Title: Large ribosomal subunit protein uL14m (Mrpl14), Mus musculus [Q9D1I6]

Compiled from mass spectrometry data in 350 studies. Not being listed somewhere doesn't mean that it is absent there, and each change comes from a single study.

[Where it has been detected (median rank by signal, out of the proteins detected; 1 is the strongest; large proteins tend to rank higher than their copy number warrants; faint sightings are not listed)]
- intestinal crypts [#860 of 4100 (1 study)]
- intestinal organoids [#1300 of 5300 (2 studies, 790 to 1800)]
- C2C12 myotubes [#1400 of 5300 (2 studies, 600 to 2200)]
- Neuro-2a cells [#1400 of 5200 (4 studies, 1100 to 2000)]
- AML12 cells [#1500 of 5600 (2 studies, 1200 to 1800)]
- pancreatic epithelial cells [#1500 of 5400 (1 study)]
- cardiomyocytes [#1300 of 3900 (2 studies, 1100 to 1600)]
- muscle stem cells [#1700 of 5900 (2 studies, 1300 to 2000)]
- liver-recruited macrophages [#1500 of 4600 (1 study)]
- pancreatic cancer cells [#1900 of 7100 (1 study)]
- brown adipose tissue [#1700 of 5300 (6 studies, 1100 to 2200)]
- primary myoblasts [#1700 of 5000 (2 studies, 1400 to 1900)]
- pancreatic cancer organoids [#1700 of 5100 (1 study)]
- tibialis anterior muscle [#1300 of 3000 (1 study)]
- J774A.1 cells [#1800 of 5900 (1 study)]
- IMG microglial cells [#2100 of 7700 (2 studies, 1700 to 2500)]
- glomerulus [#2100 of 7400 (2 studies, 1700 to 2500)]
- colon [#2200 of 8200 (4 studies, 1800 to 3900)]
- cancer-associated fibroblasts [#1900 of 5500 (1 study)]
- hematopoietic progenitor cells [#2100 of 6600 (1 study)]
- C2C12 cells [#2100 of 6100 (2 studies, 1600 to 2600)]
- immortalized bone marrow-derived macrophages [#1800 of 4400 (5 studies, 1300 to 2600)]
- small cell lung cancer cells [#2100 of 5700 (1 study)]
- E0771 cells [#2200 of 6000 (1 study)]
- left ventricle [#2000 of 4900 (4 studies, 1500 to 2300)]
- mIMCD-3 cells [#2000 of 5100 (2 studies, 1800 to 2300)]
- heart left ventricle [#1900 of 4200 (3 studies, 1300 to 2300)]
- intestinal epithelial cells [#2500 of 7300 (1 study)]
- hippocampal neurons [#2600 of 8000 (1 study)]
- cardiac outflow tract [#2300 of 6200 (1 study)]
- mast cells [#2400 of 6600 (1 study)]
- heart [#2000 of 4400 (21 studies, middle half 1300 to 2400)]
- T cells [#2400 of 6800 (2 studies, 2000 to 2900)]
- cultured hippocampal neurons [#2000 of 4400 (1 study)]
- KP-1 cells [#1800 of 3600 (1 study)]
- CGR8 cells [#2300 of 6000 (1 study)]
- adipose tissue [#2400 of 6500 (1 study)]
- CD8+ T cells [#2500 of 6700 (11 studies, middle half 2000 to 3600)]
- LM3 cells [#2300 of 5800 (1 study)]
- neuroblastoma tumor [#2800 of 8200 (2 studies, 2800 to 2900)]
- right ventricle [#2200 of 4900 (3 studies, 2000 to 2800)]
- kidney [#2500 of 6200 (14 studies, middle half 1900 to 2900)]
- cultured microglia [#2600 of 7000 (1 study)]
- soleus muscle [#2200 of 4900 (4 studies, 1200 to 2300)]
- Hepa 1-6 cells [#2500 of 6100 (2 studies, 1800 to 3200)]
- large intestine [#2700 of 7300 (1 study)]
- ovary [#2800 of 7900 (1 study)]
- immortalized macrophages [#1900 of 3400 (2 studies, 1200 to 2500)]
- thymus [#2900 of 7900 (2 studies, 2800 to 3000)]
- hepatoma cells [#3000 of 8600 (1 study)]
- colon (Mus musculus with Citrobacter rodentium) [#2300 of 4700 (1 study)]
- BV-2 cells [#2600 of 6200 (3 studies, 1900 to 3100)]
- liver [#2500 of 5600 (45 studies, middle half 2200 to 3200)]
- BMA3.1A7 cells [#2500 of 5500 (1 study)]
- RAW264.7 cells [#2500 of 5700 (2 studies, 2100 to 2900)]
- MEF cells [#2400 of 5100 (1 study)]
- cortical neurons [#2600 of 5800 (4 studies, 1900 to 4700)]
- heart infarct border zone [#1800 of 2900 (1 study)]
- Pfa1 cells [#2200 of 4100 (1 study)]
- skeletal muscle [#2100 of 3800 (6 studies, 1800 to 3200)]
- pluripotent stem cells [#2900 of 7000 (1 study)]
- reprogrammed hepatocytes [#2200 of 3800 (1 study)]
- fetal liver HSPCs [#2200 of 3800 (1 study)]
- spinal cord stem cell cultures [#2500 of 4900 (1 study)]
- quadriceps muscle [#2300 of 4200 (2 studies, 1600 to 3000)]
- primary neurons [#3400 of 9200 (1 study)]
- colon epithelium (Mus musculus with Citrobacter rodentium) [#2800 of 6300 (1 study)]
- hepatocytes [#3000 of 7100 (2 studies, 1700 to 4300)]
- KPK cells [#2200 of 3700 (1 study)]
- pancreatic islets [#3300 of 8400 (3 studies, 3200 to 4800)]
- embryonic fibroblasts [#3000 of 6700 (13 studies, middle half 2300 to 3100)]
- splenic red pulp macrophages [#2900 of 6400 (1 study)]
- kidney tubules [#2900 of 6100 (2 studies, 2400 to 3400)]
- gonadal white adipocytes [#3200 of 7600 (1 study)]
- peritoneal macrophages [#3100 of 6800 (1 study)]
- primary hepatocytes [#2700 of 4900 (2 studies, 2100 to 3200)]
- Th17 cells [#2100 of 3100 (1 study)]
- gastruloids [#2700 of 5000 (1 study)]
- small intestine [#3200 of 6900 (1 study)]
- preCFU-E bone marrow progenitors [#2500 of 4400 (1 study)]
- blood progenitor cells [#3500 of 8300 (1 study)]
- gastrocnemius muscle [#2500 of 4100 (3 studies, 1900 to 2900)]
- blastocyst [#2600 of 4400 (3 studies, 2300 to 2700)]
- CD4+ T cells [#3200 of 6700 (4 studies, 2200 to 3700)]
- embryonic stem cells [#2700 of 5000 (21 studies, middle half 2100 to 3000)]
- astrocytes [#3200 of 6800 (2 studies, 2500 to 4000)]
- cytotoxic T cells [#3200 of 6600 (5 studies, 3100 to 4100)]
- right atrium [#2900 of 5500 (2 studies, 2800 to 3000)]
- small intestine epithelium [#2600 of 4200 (2 studies, 2400 to 2700)]
- neural stem cells [#3200 of 6500 (2 studies, 2500 to 3900)]
- brain endothelial cells [#2900 of 5500 (3 studies, 2800 to 3100)]
- intestine [#3500 of 7600 (3 studies, 2800 to 4400)]
- GT1-7 cells [#2400 of 3700 (1 study)]
- osteoclasts [#2400 of 3400 (1 study)]
- left atrium [#2900 of 5300 (2 studies, 2500 to 3400)]
- epididymal white adipose tissue [#3200 of 6200 (3 studies, 2800 to 5000)]
- macrophages [#3000 of 5500 (2 studies, 2800 to 3200)]
- γδT17 cells [#3200 of 6100 (1 study)]
- gastric epithelial cells [#2700 of 4400 (1 study)]
- somites [#3600 of 7500 (1 study)]
- proximal colon [#3200 of 5900 (1 study)]
- cecum [#2700 of 4200 (1 study)]
- T-cell blasts [#2700 of 4100 (1 study)]
- retinal progenitor cells [#2900 of 4700 (1 study)]
- bone marrow-derived macrophages [#3400 of 6300 (5 studies, 2800 to 4500)]
- kidney medullary cells [#2800 of 4200 (1 study)]
- NIH-3T3 cells [#3200 of 5700 (3 studies, 1500 to 3400)]
- dentate gyrus [#3000 of 4700 (1 study)]
- bone marrow inflammatory monocytes [#3500 of 6700 (1 study)]
- femur [#3500 of 6200 (1 study)]
- spermatogonia [#3800 of 7300 (1 study)]
- cerebral cortex [#3600 of 6600 (5 studies, 1900 to 4300)]
- stomach [#3900 of 7700 (3 studies, 3500 to 3900)]
- microglia [#3500 of 6300 (3 studies, 3400 to 5300)]
- lung tumor [#3000 of 4400 (1 study)]
- spleen [#4000 of 7800 (6 studies, 2400 to 5600)]
- head [#3400 of 5800 (1 study)]
- anterior presomitic mesoderm [#3900 of 7500 (1 study)]
- Hoxb8 progenitor cells [#3200 of 4800 (1 study)]
- MIN6 cells [#4200 of 8300 (1 study)]
- colon epithelial cells [#3500 of 5800 (4 studies, 1600 to 5300)]
- iKras PDAC cells [#3300 of 5100 (1 study)]
- pancreas [#4000 of 7400 (2 studies, 3900 to 4100)]
- preosteoclasts [#3500 of 5600 (1 study)]
- ileum [#3600 of 6100 (1 study)]
- B cells [#3600 of 6000 (1 study)]
- distal colon [#3600 of 6000 (1 study)]
- cerebellum [#3800 of 6600 (3 studies, 3200 to 4400)]
- fibroblasts [#3800 of 6400 (2 studies, 2800 to 4800)]
- lung [#4500 of 8800 (4 studies, 4300 to 5800)]
- subcutaneous adipose tissue [#4500 of 8700 (1 study)]
- brain [#3900 of 6400 (12 studies, middle half 2700 to 4500)]
- bEnd.3 cells [#3600 of 5600 (1 study)]
- tenocytes [#3800 of 6200 (1 study)]
- posterior presomitic mesoderm [#4200 of 7400 (1 study)]
- Th2 cells [#4100 of 7200 (2 studies, 3300 to 4900)]
- gonadal adipose tissue [#3900 of 6400 (1 study)]
- Ba/F3 cells [#3600 of 5300 (2 studies, 3400 to 3800)]
- thalamus [#4600 of 8800 (1 study)]
- thoracic aorta [#4400 of 7900 (1 study)]
- activated B cells [#4400 of 7800 (2 studies, 3600 to 5300)]
- embryo [#3800 of 5700 (1 study)]
- dorsal root ganglion [#4800 of 8800 (2 studies, 4400 to 5100)]
- visceral adipose tissue [#4700 of 8700 (1 study)]
- LLC cells [#3800 of 5500 (1 study)]
- embryonic cerebral cortex [#4100 of 6200 (2 studies, 3600 to 4500)]
- hippocampus [#4200 of 6700 (10 studies, middle half 3900 to 4400)]
- spleen B cells [#4000 of 5900 (2 studies, 3700 to 4300)]
- lymph node T cells [#4400 of 7000 (1 study)]
- spermatocytes [#4400 of 7000 (1 study)]
- round spermatids [#4500 of 7000 (1 study)]
- cortex [#4400 of 6700 (1 study)]
- B16-F10 cells [#4600 of 7400 (1 study)]
- testis [#5000 of 8400 (3 studies, 2500 to 5900)]
- forearm bone [#4400 of 6400 (1 study)]
- spinal cord [#4600 of 6900 (1 study)]
- MutuDC cells [#4500 of 6400 (1 study)]
- spinal cord macrophages [#5200 of 8400 (1 study)]
- podocytes [#5100 of 7400 (1 study)]
- kidney glomerulus [#5900 of 8800 (1 study)]
- glomeruli [#6700 of 9700 (1 study)]

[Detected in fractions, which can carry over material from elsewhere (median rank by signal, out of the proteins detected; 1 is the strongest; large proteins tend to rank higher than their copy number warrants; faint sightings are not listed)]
- brown adipocytes, mitochondria [#540 of 3200 (1 study)]
- neocortex, 80S ribosomes [#500 of 2200 (1 study)]
- mesothelial cells, membranes [#930 of 6000 (1 study)]
- heart, mitochondria [#580 of 2200 (2 studies, 380 to 790)]
- small intestinal epithelial cells, membranes [#1500 of 6400 (1 study)]
- C2C12 cells, cytoplasm [#2000 of 6900 (1 study)]

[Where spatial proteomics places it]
- mitochondrion [cortical neurons, primary neurons, liver, E14TG2a cells]

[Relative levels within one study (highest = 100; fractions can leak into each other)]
- blastocyst 100, morula 42, late 2-cell embryo 27, MII oocytes 27, down to 4-cell embryo 19
- BV-2 cells 100, cultured microglia 54, microglia 12
- heart 100, large intestine 63, kidney 51, liver 43, down to lung 10
- fractions of neural stem cells: nucleus 100, whole 69, cytosol 46
- fractions of 4T1 cells: blebbisomes 100, motile vesicles 80, 2800 g pellet 17, large extracellular vesicles 6

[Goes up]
- primary B cells from mouse lymph nodes, activated in culture | LPS + IL-4 stimulation vs naive | 1.6x (n=3)
- B cells purified from lymph nodes of adult C57BL/6 mice | anti-CD40 + IL-4 (40 h) vs naive | 2x (n=3)
- B cells purified from lymph nodes of adult C57BL/6 mice | anti-IgM (40 h) vs naive | 2.3x (n=3)
- B cells purified from lymph nodes of adult C57BL/6 mice | anti-IgM + anti-CD40 (40 h) vs naive | 2.3x (n=3)
- B cells purified from lymph nodes of adult C57BL/6 mice | anti-IgM + anti-CD40 + IL-4 (40 h) vs naive | 2.4x (n=3)
- B cells purified from lymph nodes of adult C57BL/6 mice | anti-IgM + IL-4 (40 h) vs naive | 2x (n=3)
- blastocysts from C57BL/6J female x PWK/PhJ male mice, cultured in vitro from 8-cell embryos vs full-grown oocytes of C57BL/6J female mice | blastocyst vs full-grown oocyte | quantified only in Blastocyst (n=2)
- primary CD4+ T cells from mice transduced with an empty vector | CD3/CD28 activation for 48 h vs non-stimulated, empty vector | 1.8x (n=4)
- CD8 T cells from spleen of mice | Ant2 knockout vs wild type | quantified only in Ant2 knockout (n=5)
- CD8+ T cells from wild-type mice | CD3/CD28 stimulation for 48 h vs not stimulated, Foxk1 knockout | 2x (n=4)
- immortalized mouse embryonic fibroblasts | Lonp1 siRNA knockdown (48 h) vs non-targeting siRNA | 2.3x (n=3)
- immortalized mouse embryonic fibroblasts | Clpp knockout plus Lonp1 knockdown vs control | 2.1x (n=3)
- immortalized mouse embryonic fibroblasts | Lonp1 siRNA knockdown vs non-targeting siRNA, both in Clpp knockout cells | 1.7x (n=3)
- mouse embryonic fibroblasts | CLPP siRNA vs control, both treated with 1.5 mM IMT for 48 h | 1.6x (n=4)
- gastrocnemius muscle of adult male mice | COX10 knockout vs wild type | 3.2x (n=3)
- Percoll-purified mitochondria from hearts of mice | Lrpprc knockout vs control | 2.5x (n=3)
- hippocampus of 10-week-old male mice | CMTR1 conditional knockout (Emx1-Cre) vs wild type | 1.5x (n=4)
- kidney of C57BL/6J mice | 4 weeks vs 1 week of age | 1.7x (n=10)
- liver of mice | liver-specific Lonp1 knockout vs wild type | 4.4x (n=3)
- cultured primary mouse mast cells | IL-4 and IL-33 vs untreated | 1.6x (n=4)
- cultured primary mouse mast cells | IgE, IL-4 and IL-33 vs untreated | 1.6x (n=4)
- oocytes isolated from mouse ovaries | postnatal day 10 vs day 5 | 3.4x (n=6)
- primary hepatocytes isolated from liver of adult male C57BL/6NTac mice and 2D-cultured vs liver of adult male C57BL/6NTac mice | 24 h 2D culture of primary hepatocytes vs whole liver | 1.6x (n=8)
- subcutaneous white adipose tissue of male C57BL/6J mice | cold (5 °C) vs thermoneutral (30 °C), 3 weeks | 3x (n=5)
- testes of adult mice | Mov10l1 conditional knockout vs littermate control | 1.8x (n=5)

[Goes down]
- interscapular brown adipose tissue of mice | high-fat diet vs normal chow diet | 1.6x (n=4)
- C2C12 mouse myotubes | sorafenib vs DMSO | 3.9x (n=3)
- in vitro activated cytotoxic T lymphocytes from mouse, maintained in IL-2 | Usp30 knockout vs wild type, IL-2 maintained | 7x (n=4)
- in vitro activated cytotoxic T lymphocytes from mouse, maintained in IL-2 | Usp30 knockout vs wild type, both restimulated with anti-CD3 for 4.5 h | 6.1x (n=4)
- in vitro activated cytotoxic T lymphocytes from mouse, maintained in IL-2 | Usp30 knockout vs wild type, both restimulated with anti-CD3 for 4.5 h plus cycloheximide | 7.4x (n=4)
- mouse embryonic fibroblasts | 1.5 mM IMT (48 h) vs untreated control | 6.5x (n=4)
- hearts of 26-day-old Bud23 fl/fl mice | Bud23 knockout (Mck-Cre) vs Cre-negative littermate control | 1.5x (n=3)
- ultrapure mitochondria isolated from hearts of 17-week-old mice | Ssbp1 knockout vs control | 1.7x (n=5)
- heart tissue of mice | heterozygous Chchd10 mutant knock-in vs wild type | 1.7x (n=4)
- Percoll-purified mitochondria from hearts of mice | Polrmt knockout vs control | 11x (n=9)
- Percoll-purified mitochondria from hearts of mice | Twnk knockout vs control | 2.9x (n=3)
- NP-40 soluble fraction of left ventricles of 14-17 week old mice | Rbm20 P635L knock-in vs wild type | 1.5x (n=6)
- left ventricular heart tissue of mice with cardiomyocyte-selective Rhot1/2 deletion or controls | cardiomyocyte Rhot1/2 knockout vs control, at 1 day of age | 1.4x (n=6)
- left ventricular heart tissue of mice with cardiomyocyte-selective Rhot1/2 deletion or controls | cardiomyocyte Rhot1/2 knockout vs control, at 4 weeks of age | 1.4x (n=6)
- neutrophils differentiated from mouse Hoxb8 cells for 4 days vs mouse Hoxb8 cell-derived progenitors, before differentiation | day 4 neutrophils vs day 0 progenitors, control cells | 3.4x (n=3)
- immortalized bone-marrow-derived macrophages from mice | Pam3CSK4 (100 ng/mL, 6 h) vs untreated | 3.7x (n=3)
- immortalized bone-marrow-derived macrophages from mice | extracellular Kdo2-lipid A (1 ng/mL, 24 h) vs untreated | 2x (n=3)
- immortalized bone-marrow-derived macrophages from mice | transfected Kdo2-lipid A (1 ng/mL, 24 h) vs untreated | 2.4x (n=3)
- immortalized bone-marrow-derived macrophages from mice | Pam3CSK4 priming then transfected Kdo2-lipid A vs untreated | 4.6x (n=3)
- immortalized bone-marrow-derived macrophages from mice | Pam3CSK4 priming then transfected lipid IVa vs untreated | 3.9x (n=3)
- immortalized mouse macrophages (wild type) | LPS (24 h) vs untreated | 1.5x (n=3)
- immortalized mouse macrophages with CRISPR MARCKS knockout | LPS (6 h) vs untreated, in MARCKS knockout cells | 1.6x (n=3)
- immortalized mouse macrophages with CRISPR MARCKS knockout | LPS (24 h) vs untreated, in MARCKS knockout cells | 1.9x (n=3)
- kidney of adult mice | unilateral ureteral obstruction vs sham operation | 2.2x (n=5)
- liver tissue of adult male C57BL/6N mice on a chow diet | IMT vs vehicle, both on a chow diet | 7.5x (n=3)
- ultrapure mitochondria isolated from liver of adult male C57BL/6N mice on a chow diet | IMT vs vehicle, both on a chow diet | 4.2x (n=3)
- ultrapure mitochondria isolated from liver of adult male C57BL/6N mice on a high-fat diet | IMT vs vehicle, both on a high-fat diet | 5.4x (n=3)
- mouse RAW264.7 macrophage cells | heat stress vs control | 1.6x (n=3)
- RAW264.7-Dox-Cas9 mouse macrophage cells with Cas9 induced by doxycycline | Psmb7 knockout vs ROSA control knockout, untreated | 1.8x (n=3)
- RAW264.7-Dox-Cas9 mouse macrophage cells with Cas9 induced by doxycycline | LPS vs untreated, in ROSA control knockout cells | 1.6x (n=3)
- right ventricle of mice | Pkp2 conditional knockout vs control | 1.5x (n=5)
- skeletal muscle of C57BL/6N mice | CAG-TFAM overexpression vs control | 3.3x (n=4)

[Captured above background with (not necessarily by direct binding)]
- BiCAP GFP-trap pull-downs of FAM134B1-Venus fragment complexes from C2C12 myotubes | doxycycline-induced V2 complementation vs no doxycycline | 2.5x (n=4)
- BiCAP GFP-trap pull-downs of FAM134B1-Venus fragment complexes from C2C12 myotubes | FAM134B1/FAM134B2 complex pull-down vs uninduced control | 4.4x (n=4)

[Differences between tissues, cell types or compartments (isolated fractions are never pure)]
- extracellular vesicles from mouse 4T1 breast cancer cells | MoVes vs small EVs | quantified only in MoVes (n=3)
- extracellular vesicles from mouse 4T1 breast cancer cells | MoVes vs large EVs | 11x higher (n=3)
- Mus musculus | cerebellum vs frontal cortex | 1.6x lower (n=8)
- Mus musculus | kidney vs brain | 1.4x higher (n=2)
- Mus musculus nuclear extract | lung vs liver, ZT7 | 2.4x lower (n=3)
- Mus musculus nuclear extract | lung vs liver, ZT10 | 4.6x lower (n=3)
- mouse neural stem cells | nucleus vs cytosol | 2.1x higher (n=4)
- Mus musculus | preCFU-E vs preMegE, both wild type | 2x higher (n=3)
- heart tissue of mice | right atrium vs right ventricle | 1.6x lower (n=3)